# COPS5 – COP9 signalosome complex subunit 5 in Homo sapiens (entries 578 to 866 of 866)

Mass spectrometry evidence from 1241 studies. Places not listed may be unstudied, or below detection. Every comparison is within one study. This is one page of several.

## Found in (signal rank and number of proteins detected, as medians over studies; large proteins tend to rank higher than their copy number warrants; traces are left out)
HGEK-16 gingival keratinocytes (Homo sapiens with Aggregatibacter aphrophilus with Aggregatibacter actinomycetemcomitans): rank 1700 of 3300 (1 study)
Caki-1 cells: rank 1700 of 3400 (1 study)
sensorimotor cortex: rank 1700 of 3200 (1 study)
HGEK-16 gingival keratinocytes (Homo sapiens with Aggregatibacter actinomycetemcomitans): rank 1700 of 3300 (1 study)
VM-Cub-1 cells: rank 1400 of 2400 (1 study)
bronchial epithelial cells (Homo sapiens with Severe acute respiratory syndrome-related coronavirus): rank 2200 of 5400 (1 study)
hepatic progenitor cells: rank 1700 of 3400 (1 study)
neutrophils: rank 1600 of 2900 (5 studies, 1200 to 1800)
HK-2 cells: rank 2000 of 4600 (2 studies, 1500 to 2400)
liver: rank 2100 of 4900 (13 studies, middle half 1800 to 2600)
femoral artery: rank 1800 of 3600 (1 study)
Hs 766T cells: rank 1500 of 2700 (1 study)
nasal mucosa: rank 1900 of 4000 (1 study)
Huh7 cells (Homo sapiens with Severe acute respiratory syndrome coronavirus 2): rank 2300 of 5900 (2 studies, 2000 to 2600)
conventional CD4+ T cells: rank 1600 of 3000 (1 study)
muscle-tendon tissue: rank 1600 of 3000 (1 study)
2102Ep cells: rank 1700 of 3200 (1 study)
iPSC-derived midbrain progenitor cells: rank 2400 of 6700 (1 study)
CFPAC-1 cells: rank 1400 of 2300 (1 study)
bronchial epithelial cells (Homo sapiens with Severe acute respiratory syndrome coronavirus 2): rank 2200 of 5400 (1 study)
RT-112 cells: rank 1500 of 2600 (1 study)
ACHN cells: rank 1800 of 3400 (1 study)
OKF6/TERT1 cells: rank 1900 of 4100 (1 study)
medulla oblongata: rank 1600 of 2900 (1 study)
middle temporal gyrus: rank 1700 of 3200 (1 study)
choroid plexus organoids: rank 2400 of 6300 (1 study)
pelvis: rank 2200 of 5400 (1 study)
lung tumor: rank 2300 of 5700 (4 studies, 1300 to 4200)
HGEK-16 gingival keratinocytes: rank 1700 of 3100 (1 study)
adipose-derived stem cells: rank 1700 of 3100 (1 study)
pancreatic stroma: rank 1300 of 2000 (1 study)
H1944 cells: rank 1600 of 2700 (1 study)
HD-MB03 cells: rank 2000 of 4300 (2 studies, 1300 to 2700)
NCH82 cells: rank 1500 of 2600 (1 study)
mitral valve: rank 1600 of 3000 (1 study)
monocyte-derived macrophages: rank 2300 of 5700 (7 studies, 1400 to 3000)
meningioma: rank 1400 of 2100 (1 study)
astrocytes: rank 2100 of 4800 (2 studies, 1900 to 2300)
dermal microvascular endothelial cells: rank 2500 of 6700 (2 studies, 1000 to 4000)
hTERT-BJ-5ta fibroblasts: rank 1500 of 2300 (1 study)
HepaRG cells: rank 1500 of 2400 (1 study)
UPMM2 cells: rank 1700 of 3000 (1 study)
liver metastasis: rank 2600 of 7000 (1 study)
stratum corneum: rank 1800 of 3500 (1 study)
carotid atherosclerotic plaque: rank 2000 of 4400 (1 study)
iPS cells: rank 1800 of 3400 (5 studies, 1200 to 2300)
WI-38 cells: rank 1500 of 2500 (1 study)
visceral adipose tissue: rank 1500 of 2400 (2 studies, 1400 to 1600)
myospheres: rank 1500 of 2500 (1 study)
occipital cortex: rank 1900 of 3800 (1 study)
low-grade serous ovarian cancer cells: rank 1800 of 3400 (1 study)
CD34+ bone marrow cells: rank 2000 of 4100 (1 study)
CD8+ T cell clones: rank 1700 of 2800 (1 study)
SK-MEL-239 cells: rank 2100 of 4700 (1 study)
regulatory T cells: rank 1700 of 3100 (1 study)
B cells: rank 1700 of 2900 (3 studies, 1100 to 3700)
lung adenocarcinoma cells: rank 2600 of 7100 (2 studies, 1600 to 3700)
cortical neurons: rank 1500 of 2200 (1 study)
NCI-H1650 cells: rank 1800 of 3300 (1 study)
SU-DIPGXIII cells: rank 1600 of 2600 (1 study)
pleura: rank 2300 of 5500 (1 study)
subcutaneous adipose tissue: rank 2000 of 3900 (3 studies, 1500 to 2600)
low-density neutrophils: rank 1800 of 3200 (1 study)
NLF cells: rank 1900 of 3600 (1 study)
3D bone model: rank 1800 of 3300 (1 study)
right atrial appendage: rank 2000 of 3900 (1 study)
KBM-7 cells: rank 2700 of 7500 (1 study)
KCNR cells: rank 3000 of 8700 (1 study)
pelvis bone marrow: rank 2300 of 5500 (1 study)
endometrium: rank 2000 of 4000 (1 study)
CD3+ T cells: rank 1800 of 3100 (1 study)
left atrial appendage: rank 1500 of 2200 (1 study)
SK-HEP-1 cells: rank 1900 of 3600 (1 study)
SGBS preadipocytes: rank 1600 of 2600 (1 study)
SK-N-SH cells (Homo sapiens with Severe acute respiratory syndrome coronavirus 2): rank 2200 of 4600 (1 study)
SK-OV-3 cells: rank 2100 of 4400 (4 studies, 1700 to 2600)
hepatocyte spheroids: rank 1900 of 3400 (2 studies, 1400 to 2400)
UMRC-2 cells: rank 1600 of 2400 (1 study)
exocrine pancreas parenchyma: rank 1600 of 2500 (1 study)
olfactory neuroepithelial cells: rank 1800 of 2900 (1 study)
NUGC cells: rank 1500 of 2200 (1 study)
kidney: rank 2000 of 3800 (4 studies, 1500 to 4400)
liver spheroids: rank 2500 of 5900 (1 study)
CD8+ CAR-T cells: rank 2600 of 6400 (1 study)
Kasumi-1 cells: rank 2200 of 4500 (3 studies, 1300 to 2300)
acute myeloid leukemia cells: rank 2200 of 4300 (1 study)
SQ20B cells: rank 1900 of 3200 (1 study)
sonicate fluid: rank 1700 of 2700 (1 study)
esophagus: rank 2500 of 5800 (3 studies, 1500 to 3700)
synovial membrane: rank 2700 of 7000 (1 study)
PC-3 and PC-3M cells: rank 1700 of 2600 (1 study)
oral squamous cell carcinoma: rank 2200 of 4600 (1 study)
Huh7 cells (Homo sapiens with SARS coronavirus): rank 2600 of 6500 (1 study)
AGS cells: rank 2400 of 5300 (3 studies, 2000 to 2700)
IMR-32 cells: rank 1900 of 3200 (1 study)
tonsil: rank 2400 of 5000 (1 study)
thyroid gland: rank 2100 of 4100 (2 studies, 1900 to 2300)
jejunal mucosa: rank 2700 of 6400 (1 study)
kidney cortex: rank 2600 of 6200 (1 study)
ileum: rank 2000 of 3500 (1 study)
NBL-S cells: rank 2100 of 3900 (1 study)
honeycomb cyst airway: rank 2000 of 3500 (1 study)
anus: rank 1700 of 2600 (1 study)
vertebra: rank 2600 of 5700 (1 study)
thoracic aorta: rank 2800 of 6800 (1 study)
AC16 cells (Homo sapiens with Severe acute respiratory syndrome coronavirus 2): rank 2200 of 4400 (1 study)
high-grade glioma: rank 2300 of 4600 (1 study)
colon mucosa: rank 2300 of 4600 (2 studies, 2200 to 2400)
HBLAK cells: rank 1700 of 2400 (1 study)
brown adipocytes: rank 1900 of 3100 (1 study)
DU145 cells: rank 2700 of 6200 (2 studies, 2500 to 2900)
fibroblastic foci: rank 1800 of 2700 (1 study)
blood neutrophils: rank 2200 of 4000 (6 studies, 1100 to 2600)
H1975 cells: rank 1900 of 3000 (1 study)
activated CD4+ T cells: rank 2000 of 3400 (1 study)
WM-266-4 cells: rank 1700 of 2500 (1 study)
motor cortex: rank 1900 of 3000 (1 study)
skin: rank 2100 of 3700 (7 studies, 600 to 2700)
heart: rank 2000 of 3500 (4 studies, 750 to 2500)
BeWo b30 cells: rank 2200 of 4000 (1 study)
induced regulatory T cells: rank 2100 of 3500 (1 study)
RS4;11 cells: rank 2700 of 5800 (1 study)
Huh7 cells (Homo sapiens with MERS coronavirus): rank 2900 of 6900 (1 study)
diffuse intrinsic pontine glioma cells: rank 1800 of 2600 (1 study)
OE33 cells: rank 2400 of 4600 (2 studies, 1000 to 3800)
Mast97 cells: rank 3300 of 8700 (1 study)
transplanted colon organoids: rank 2400 of 4700 (1 study)
KURAMOCHI cells: rank 2500 of 5100 (1 study)
OVSAHO cells: rank 2500 of 5000 (1 study)
breast tumor: rank 2400 of 4400 (6 studies, 1800 to 2700)
WPMY-1 cells: rank 2000 of 3100 (1 study)
C3A cells: rank 2100 of 3400 (1 study)
adrenal gland: rank 3000 of 6900 (2 studies, 2500 to 3500)
bronchial epithelial cells: rank 2200 of 3700 (3 studies, 1200 to 2200)
NCI-H23 cells: rank 2700 of 5400 (2 studies, 1300 to 4100)
colon goblet cells: rank 3000 of 6800 (1 study)
amniotic fluid cells: rank 1900 of 2700 (1 study)
CHME3 cells: rank 2200 of 3800 (1 study)
KMS-34 cells: rank 2500 of 4700 (1 study)
H226 cells: rank 2000 of 3100 (1 study)
peripheral blood AML blasts: rank 2700 of 5500 (1 study)
bone marrow stromal stem cells: rank 2200 of 3700 (1 study)
hepatocyte-like cells: rank 2100 of 3300 (1 study)
CuFi-5 cells: rank 2200 of 3700 (1 study)
hepatocytes: rank 2400 of 4300 (6 studies, 1600 to 3000)
Burkitt lymphoma tumor: rank 2600 of 4900 (1 study)
jejunal enterocytes: rank 2900 of 6200 (1 study)
CaOV3 cells: rank 2700 of 5000 (1 study)
kidney tubulointerstitium: rank 3100 of 6800 (1 study)
SiHa cells (Homo sapiens with Human papillomavirus type 16): rank 2400 of 3900 (1 study)
SW480 and SW620 cells: rank 2300 of 3700 (1 study)
intestinal organoid monolayers (Homo sapiens with microbial community): rank 3000 of 6300 (1 study)
IGROV1 cells: rank 2700 of 5200 (1 study)
hESC-derived organoids: rank 3200 of 7200 (1 study)
meninges: rank 2100 of 3100 (1 study)
occipital artery: rank 2500 of 4200 (1 study)
ES-2 cells: rank 2700 of 4800 (1 study)
N/TERT-1 keratinocytes: rank 3200 of 6900 (1 study)
skull: rank 2500 of 4200 (2 studies, 2100 to 2900)
NIH:OVCAR-3 cells: rank 2700 of 4900 (1 study)
temporal artery: rank 2500 of 4200 (1 study)
vertebra bone marrow: rank 2900 of 5400 (1 study)
aortic valve: rank 2400 of 3800 (1 study)
urinary bladder: rank 2600 of 4600 (1 study)
UPMM3 cells: rank 2200 of 3200 (1 study)
stem cell-derived islets: rank 2700 of 4700 (1 study)
HUVEC-CS cells: rank 3100 of 5900 (1 study)
Purkinje cells: rank 2400 of 3400 (1 study)
aortic smooth muscle cells: rank 3000 of 5300 (1 study)
NT2-D1 cells: rank 2900 of 4800 (1 study)
EA.hy926 cells: rank 3700 of 7900 (2 studies, 2400 to 5100)
metastatic pancreatic ductal adenocarcinoma tumor: rank 3600 of 7000 (1 study)
primary hepatocytes: rank 3100 of 5400 (2 studies, 3100 to 3200)
embryoid bodies: rank 3700 of 7200 (1 study)
colorectal adenoma: rank 3100 of 5200 (2 studies, 3000 to 3300)
ovarian clear cell carcinoma cells: rank 3500 of 6100 (1 study)
induced hepatocytes: rank 3400 of 5900 (1 study)
intracellular in epithelial cells (Pseudomonas aeruginosa with Homo sapiens): rank 2900 of 4200 (1 study)
OV231 cells: rank 3800 of 7200 (1 study)
PEO1 cells: rank 3600 of 6300 (1 study)
Flp-In T-REx 293 cells: rank 4300 of 8300 (1 study)
D283 Med cells: rank 4700 of 9600 (1 study)
MD55A3 cells: rank 4700 of 7700 (1 study)
proximal tubular epithelial cells: rank 4400 of 6400 (1 study)

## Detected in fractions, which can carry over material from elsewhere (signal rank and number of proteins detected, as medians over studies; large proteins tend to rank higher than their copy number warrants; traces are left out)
fibroblasts, cytosol: rank 620 of 6100 (1 study)
fibroblasts, cytosol (Homo sapiens with Murine respirovirus): rank 630 of 5900 (1 study)
red blood cells, membranes: rank 310 of 1100 (1 study)
LS1034 cells, culture medium: rank 820 of 5700 (1 study)
LNCaP cells, extracellular vesicles: rank 710 of 3800 (1 study)
HEK293F cells, cytosol: rank 630 of 2900 (1 study)
Expi293F cells, extracellular vesicles: rank 640 of 2900 (1 study)
MIA PaCa-2 cells, soluble fraction: rank 530 of 2000 (1 study)
HUVEC, culture medium: rank 680 of 3100 (1 study)
rhabdomyosarcoma cells, membranes: rank 830 of 4500 (1 study)
BLaER1 cells, chromatin: rank 880 of 4800 (1 study)
HEK293 cells, cytosol: rank 820 of 3500 (1 study)
Jurkat cells, extracellular vesicles: rank 940 of 4100 (2 studies, 770 to 1100)
HEK293 cells, soluble fraction: rank 1000 of 4200 (1 study)
spinal cord, synaptoneurosomes: rank 1100 of 5500 (1 study)
engineered vascular tissue, ECM-enriched extract (guanidine): rank 1400 of 7800 (1 study)
BEAS-2B cells, cytoplasm: rank 960 of 3800 (1 study)
IMR-90 cells, soluble fraction: rank 1300 of 7100 (1 study)
NGP cells, plasma membrane: rank 1200 of 5500 (1 study)
HEK293F cells, cytoplasm: rank 1300 of 5700 (1 study)
fibroblasts, nucleus: rank 1400 of 6600 (1 study)
fibroblasts, nucleus (Homo sapiens with Murine respirovirus): rank 1500 of 6600 (1 study)
engineered vascular tissue, soluble extract: rank 1600 of 8100 (1 study)
HEK293T cells, microsomes: rank 1400 of 5600 (1 study)
neuroblastoma xenograft, plasma membrane: rank 1300 of 4400 (1 study)
IMR-90 cells, insoluble fraction: rank 1700 of 7300 (1 study)
foreskin fibroblasts, cytoplasm: rank 1700 of 5900 (1 study)

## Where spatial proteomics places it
cytosol: U2OS cells, HEK293 cells, iNeurons, iPSC-CMs, A549 cells
cytoplasm: MRC-5 cells

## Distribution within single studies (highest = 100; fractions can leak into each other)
RKO cells 100, induced pluripotent stem cells 34, HT-29 cells 32
SET-2 cells 100, EOL-1 cells 90, MM1 cells 82, SKM-1 cells 79, down to RS4;11 cells 40
HPAC cells 100, PANC-1 cells 67, MIA PaCa-2 cells 62, Panc 10.05 cells 61, down to AsPC-1 cells 49
PANC-1 and stellate cell co-culture 100, PANC-1 cells 97, pancreatic stellate cells 17
fractions of neural stem cells: cytosol 100, whole 93, nucleus 46
fractions of HEK293T cells: microsomes 100, whole 78, SEC61b-positive ER membrane vesicles 48
fractions of MDA-MB-231 cells: large extracellular vesicles 100, blebbisomes 71, motile vesicles 55, small extracellular vesicles 43

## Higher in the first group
primary human brain microvascular endothelial cells; paraquat (100 µM, 24 h) vs untreated: 2.4× (n=3)
human Calu-3 cells; SARS-CoV-2 infection (24 h) vs mock: 1.4× (n=3)
human cerebral organoids derived from stem cells; day 43 vs day 0 of differentiation: 1.6× (n=4)
human cerebral organoids derived from stem cells; day 70 vs day 0 of differentiation: 1.8× (n=4)
human cerebral organoids derived from stem cells; day 120 vs day 0 of differentiation: 2× (n=4)
cortical neurons differentiated from human induced pluripotent stem cells vs neural progenitor cells differentiated from human induced pluripotent stem cells; neurons vs neural progenitor cells: 2.3× (n=6)
cultured human cells; FBL knockdown vs scrambled control, 96 h: 1.3× (n=3)
human HEK293T cells; MG132 vs DMSO in cysteine-free medium: 1.8× (n=4)
immature hepatocytes (day 16 of differentiation) derived from human embryonic stem cells; HNF4A DNA-binding domain deletion vs wild type, at day 16: 1.6× (n=4)
day-12 induced neurons derived from human H9 embryonic stem cells; ATG12 knockout vs wild type: 1.5× (n=3)
human OE33 oesophageal adenocarcinoma cells; radioresistant OE33R vs parental radiosensitive OE33P: 1.8× (n=4)
full-thickness skin biopsies from leg wounds of healthy older adults; 2 days after wounding vs 1 day after wounding: 1.4× (n=14)
full-thickness skin biopsies from leg wounds of healthy older adults; 7 days after wounding vs 1 day after wounding: 1.3× (n=14)
formalin-fixed paraffin-embedded soft tissue sarcoma tumours from patients; leiomyosarcoma vs undifferentiated pleomorphic sarcoma: 1.6× (n=10)
culture supernatant of human THP-1 cells; TNF plus cycloheximide (4 h) vs before treatment: 2.7× (n=4)
culture supernatant of human THP-1 cells; TNF plus cycloheximide (24 h) vs before treatment: 2.3× (n=4)

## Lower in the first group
primary B cells isolated from human peripheral blood and cultured; EBV infection (2 days) vs uninfected: 1.3× (n=3)
primary B cells isolated from human peripheral blood and cultured; EBV infection (4 days) vs uninfected: 1.3× (n=3)
primary B cells isolated from human peripheral blood and cultured; EBV infection (7 days) vs uninfected: 1.4× (n=3)
primary B cells isolated from human peripheral blood and cultured; EBV infection (14 days) vs uninfected: 1.5× (n=3)
human bone marrow-derived mesenchymal stromal cells expanded in culture; adipogenic differentiation (14 days) vs undifferentiated: 2.4× (n=5)
microdissected parenchymal regions of pancreas from pancreatic ductal adenocarcinoma patients; neoplastic parenchyma vs histologically healthy acinar parenchyma: 1.5× (n=9)
human HEK293T cells; cPDS vs untreated: 1.5× (n=5)
human induced pluripotent stem cells undergoing hepatogenic differentiation; day 12 of HC3X differentiation vs day 0 undifferentiated: 1.6× (n=4)
human induced pluripotent stem cells undergoing hepatogenic differentiation; day 20 of HC3X differentiation vs day 0 undifferentiated: 1.6× (n=4)
human Ff-I01 iPSCs differentiated into hepatocyte-like cells in 2D culture; day 7 of differentiation vs day 0 iPSCs: 2× (n=3)
human Ff-I01 iPSCs differentiated into hepatocyte-like cells in 2D culture; day 9 of differentiation vs day 0 iPSCs: 1.8× (n=3)
human Ff-I01 iPSCs differentiated into hepatocyte-like cells in 2D culture; day 11 of differentiation vs day 0 iPSCs: 2.2× (n=3)
human Ff-I01 iPSCs differentiated into hepatocyte-like cells in 2D culture; day 13 of differentiation vs day 0 iPSCs: 2.5× (n=3); this study has 2 more such comparisons
cytosolic fraction of human MB135 myoblasts with inducible PABPN1 Ala16; doxycycline-induced expanded PABPN1 (Ala16) vs vehicle: 1.7× (n=3)
human MDA-MB-231 breast cancer cells vs human MCF-10A breast epithelial cells; MDA-MB-231 triple-negative breast cancer cells vs non-tumorigenic MCF-10A cells: 1.9× (n=9)
human PANC-1 pancreatic carcinoma cells; vvDD-IL2 vaccinia virus infection vs mock: 1.3× (n=4)
human PaTu-8902 pancreatic cancer cells; 500 nM brequinar (7 days) vs DMSO: 1.4× (n=3)
laser-microdissected cells from formalin-fixed prostate tissue of a patient with signet ring cell carcinoma; signet ring carcinoma cells vs non-cancerous epithelial cells: 1.6× (n=3)
human SH-SY5Y neuroblastoma cells; differentiated vs undifferentiated, wild type: 1.5× (n=3)
human SUM159 breast cancer cells; MZ1-resistant vs parental: 1.5× (n=4)
human SW620 colorectal cancer cells; oxaliplatin vs untreated, both with OGT knockdown: 4× (n=3)

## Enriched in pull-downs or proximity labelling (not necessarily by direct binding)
anti-FLAG pull-downs from human BT-12 atypical teratoid rhabdoid tumor cells; 3xFLAG-AMBRA1 pull-down vs 3xFLAG alone: quantified only in BT12 AMBRA1 (n=5)
anti-V5 pull-downs from human COV318 ovarian cancer cells; V5-CT45 pull-down vs V5 alone: quantified only in COV318 V5-CT45 (n=3)
streptavidin pull-downs of biotinylated proteins from cultured human epithelial cells expressing BioID2 constructs; BioID2-CRBN pull-down vs control: quantified only in BioID2-CRBN (n=5)
GFP-Trap pull-downs from chromatin-enriched extracts of human HCT116 cells; CSA-mClover pull-down vs untagged parental cell pull-down: 32× (n=6)
GFP-Trap pull-downs from chromatin-enriched extracts of human HCT116 cells; CSA-mClover pull-down vs untagged parental cell pull-down, untreated cells: 55× (n=2)
GFP-Trap pull-downs from chromatin-enriched extracts of human HCT116 cells; CSA-mClover pull-down vs untagged parental cell pull-down, UV-irradiated cells: 23× (n=2)
affinity enrichments from human HEK293 cell extracts; NEDD8 bait vs empty beads: 67× (n=3)
affinity enrichments from human HEK293 cell extracts; pS65-NEDD8 bait vs empty beads: 41× (n=3)
affinity enrichments from human HEK293 cell extracts; ubiquitin bait vs empty beads: 20× (n=3)
affinity enrichments from human HEK293 cell extracts; pS65-ubiquitin bait vs empty beads: 8.4× (n=3)
Strep affinity pull-downs from human HEK293T cells; TwinStrep-AMPK alpha1 pull-down vs vector control pull-down: quantified only in AMPK alpha1 bait (n=3)
streptavidin pull-downs from human HEK293T cells transiently expressing BirA* fusion proteins; HDAC1-BirA* pull-down vs BirA*-NLS: 4× (n=3)
Strep-Tactin pull-downs from human HEK293T cell lysate; ubiquitin pull-down vs empty beads: 5.2× (n=3)
Strep-Tactin pull-downs from human HEK293T whole cell extract; Strep-tagged ubiquitin pull-down vs empty beads: 3.3× (n=3)
streptavidin pull-downs from human HEK293T (Flp-In T-REx 293) cells with tetracycline-induced expression of the biotin ligase BirA*, grown with biotin; PSMA4-BirA* pull-down vs BirA* alone: 3.8× (n=4)
streptavidin pull-downs from human RPMI8226 cells expressing TurboID-CSN5; TurboID-CSN5 with biotin vs without biotin: 18× (n=3)

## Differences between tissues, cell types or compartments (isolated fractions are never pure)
Homo sapiens CD4+ T cells; nucleus vs cytosol, resting cells: 2.6× lower (n=3)
Homo sapiens CD4+ T cells; membrane/organelle fraction vs cytosol, resting cells: 2.1× lower (n=3)
cortical brain tissue of healthy adult humans; isolated cerebral vessels vs bulk cortical tissue: 2× lower (n=4)
conditioned medium of human DiFi colorectal cancer cells; exomeres vs extracellular vesicle pellet, 2D culture: 3.8× higher (n=3)
Homo sapiens; fibroblasts vs iPSCs: 1.5× higher (n=3)
Homo sapiens foreskin fibroblasts; nuclear vs cytoplasmic fraction, mock-infected: 1.8× lower (n=3)
Homo sapiens; hepatic stellate cells vs hepatocytes: 2.4× higher (n=3)
Homo sapiens iPSC-derived cortical neurons; neurites vs somata, wild-type ZNF804A: 1.6× higher (n=5)
Homo sapiens; liver sinusoidal endothelial cells vs hepatocytes: 2.7× higher (n=3)
human neural stem cells; nucleus vs whole cell input: 1.7× lower (n=4)
human neural stem cells; nucleus vs cytosol: 1.9× lower (n=4)
Homo sapiens; stroma vs tumor epithelium: 1.7× higher (n=15)
Homo sapiens; RKO cells vs iPSCs: 3× higher (n=3)
Homo sapiens trophectoderm stem cells; extruded nanovesicles vs whole cell lysate: 6.6× lower (n=5)

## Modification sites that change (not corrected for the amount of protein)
K34 ubiquitylation (GlyGly on lysine) (Q92905): left atrial appendage tissue of patients undergoing cardiac valve surgery; atrial fibrillation vs sinus rhythm: 1.7× higher (n=3)
S4 phosphorylation (Q92905): human PANC-1 pancreatic carcinoma cells; vvDD-IL2 vaccinia virus infection vs mock: 1.8× higher (n=4)